Rnase2 (Pre-eosinophil-associated ribonuclease-2), Rattus norvegicus

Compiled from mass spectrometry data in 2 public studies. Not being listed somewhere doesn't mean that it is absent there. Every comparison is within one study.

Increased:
• lung tissue of rats; 3 h after oleic acid vs before treatment: 5.9x (n=3)
• lung tissue of rats; 6 h after oleic acid vs before treatment: 4.2x (n=3)

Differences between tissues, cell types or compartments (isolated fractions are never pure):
• femoral bone tissue of rats; defect callus with scaffold vs contralateral bone, non-diabetic rats, 21 days: 3.4x lower (n=4)
• femoral bone tissue of rats; defect callus with scaffold vs contralateral bone, diabetic rats, 21 days: 1.7x lower (n=4)